## Rhizophagus irregularis spores after 24 hours of incubation compared with untreated spores

Spores of the arbuscular mycorrhizal fungus Rhizophagus irregularis (strain DAOM197198) were harvested from carrot root organ cultures. They were incubated for 24 hours in either a mock nutrient medium or medium with rice root exudates, and compared with untreated spores. The mock and exudate samples are combined here, so the comparison reflects incubation time and exposure to medium rather than plant signals.

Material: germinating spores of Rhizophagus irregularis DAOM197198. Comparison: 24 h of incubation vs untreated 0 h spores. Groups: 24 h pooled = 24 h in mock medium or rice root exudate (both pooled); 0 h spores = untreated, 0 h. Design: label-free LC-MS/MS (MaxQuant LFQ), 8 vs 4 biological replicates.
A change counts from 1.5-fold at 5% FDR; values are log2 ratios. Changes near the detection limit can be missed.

Of 2795 proteins tested, 33 were higher and 17 lower in “24 h pooled” than in “0 h spores”.

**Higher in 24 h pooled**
RIR_1046900 (NAD-dependent epimerase/dehydratase): +5.3, 8/8 agree, q=4e-05; GLOIN_2v1537159 (Oxidoreductase dehydrogenase): +2.4, 8/8 agree, q=0.0002; RIR_0752600 (VWFA domain-containing protein): +2.1, 8/8 agree, q=0.001; GLOINDRAFT_348513 (Uncharacterized protein): +2.0, 8/8 agree, q=5e-07; RIR_2584800 (Stearoyl-CoA desaturase): +1.8, 8/8 agree, q=0.002; GLOIN_2v1732731 (Hsp70 family protein): +1.5, 8/8 agree, q=0.0007; GLOIN_2v1522529 (Peptidase S8/S53 domain-containing protein): +1.4, 8/8 agree, q=8e-07; GLOIN_2v1731397 (Mismatch base pair and cruciform DNA recognition protein hmp1): +1.4, 8/8 agree, q=4e-05; RIR_2148100 (Calcium binding protein caleosin): +1.1, 8/8 agree, q=0.001.
GLOIN_2v1595142 (NADH dehydrogenase 1 alpha subcomplex 4): +1.1, 6/6 agree, q=0.005; GLOINDRAFT_33487 (Extracellular serine-rich protein): +1.1, 8/8 agree, q=0.0002; RIR_1925400 (Hhe domain cation binding protein): +1.1, 8/8 agree, q=0.002; RIR_2912100 (Patatin): +1.1, 8/8 agree, q=0.0004; GLOIN_2v1554656 (Calcium activated cation channel protein): +1.0, 6/6 agree, q=0.02; RIR_1099800 (Extracellular serine-rich protein): +1.0, 8/8 agree, q=0.004; GLOIN_2v1671594 (DUF7729 domain-containing protein): +0.9, 8/8 agree, q=0.004; RIR_2343000 (Protein serine/threonine kinase): +0.9, 8/8 agree, q=0.0002; RIR_1626500 (Neutral zinc metallopeptidase): +0.9, 7/7 agree, q=0.05.
GLOIN_2v1681614 (Uncharacterized protein): +0.9, 8/8 agree, q=0.001; RIR_0361400 (Uncharacterized protein): +0.8, 8/8 agree, q=0.002; GLOIN_2v1502768 (Putative inorganic phosphate transporter): +0.8, 8/8 agree, q=0.01; RIR_0301200 (Ubiquitin domain-containing protein): +0.8, 8/8 agree, q=0.04; RIR_1848000 (Branched-chain-amino-acid aminotransferase-like protein 1): +0.8, 7/7 agree, q=0.02; GLOINDRAFT_349338 (Ubiquitin domain-containing protein): +0.8, 8/8 agree, q=0.03; RIR_0886200 (Ubiquitin domain-containing protein): +0.7, 8/8 agree, q=0.003; GLOIN_2v1471163 (Crinkler effector protein N-terminal domain-containing protein): +0.7, 8/8 agree, q=0.01; RIR_3340900 (Btb/poz domain-containing protein 19-like): +0.7, 8/8 agree, q=0.01.
GLOIN_2v1534409 (Peptidase S8/S53 domain-containing protein): +0.7, 8/8 agree, q=0.009; RIR_1844000 (Sacsin-like, partial): +0.6, 7/7 agree, q=0.02; GLOIN_2v1590307 (Mismatch base pair and cruciform DNA recognition protein hmp1): +0.6, 8/8 agree, q=0.03; RIR_0743000 (Extracellular dihydrogeodin oxidase/laccase): +0.6, 8/8 agree, q=0.001; RIR_2064900 (Putative NADPH oxidase): +0.6, 6/6 agree, q=0.03.

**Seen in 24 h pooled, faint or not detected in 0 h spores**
RIR_3270800 (Uncharacterized protein): 8/8 replicates.

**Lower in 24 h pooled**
GLOIN_2v1774392 (G domain-containing protein): -1.4, 7/7 agree, q=0.001; GLOIN_2v1878318 (Btb/poz domain-containing protein 19-like): -1.2, 5/5 agree, q=0.003; GLOINDRAFT_347250 (Uncharacterized protein): -1.1, 4/4 agree, q=0.0005; GLOIN_2v1644706 (Ion_trans domain-containing protein): -1.1, 3/3 agree, q=0.02; GLOIN_2v1725431 (Putative urea active transporter): -1.1, 7/7 agree, q=0.02; RIR_2560500 (Vesicle-associated membrane protein 4): -1.0, 4/4 agree, q=0.01; RIR_2857700 (Uncharacterized protein): -1.0, 7/7 agree, q=0.0002; GLOIN_2v1641403 (DNA helicase): -1.0, 8/8 agree, q=0.001; RIR_0445100 (E3 ubiquitin-protein ligase trip12): -0.9, 8/8 agree, q=0.0002; GLOINDRAFT_70390 (Secreted/periplasmic Zn-dependent insulinase-like peptidase): -0.9, 8/8 agree, q=0.0008; RIR_2389800 (Uncharacterized protein): -0.9, 8/8 agree, q=4e-05; RIR_0754600 (p-loop containing nucleoside triphosphate hydrolase protein): -0.7, 8/8 agree, q=0.0001; RIR_0129000 (Uncharacterized protein): -0.7, 8/8 agree, q=0.02.
GLOIN_2v1771534 (DNA helicase): -0.7, 8/8 agree, q=0.03; GLOIN_2v1570551 (DNA helicase): -0.6, 8/8 agree, q=0.05; RIR_0502100 (Ribonucleoside-diphosphate reductase): -0.6, 8/8 agree, q=0.02; GLOIN_2v1586848 (Aaa family ATPase): -0.6, 8/8 agree, q=0.02.

An NAD-dependent epimerase/dehydratase shows by far the largest measured fold increase. Lipid-handling proteins also increase, including stearoyl-CoA desaturase, caleosin and patatin. Several proteins of DNA metabolism fall, among them three DNA helicases and ribonucleoside-diphosphate reductase.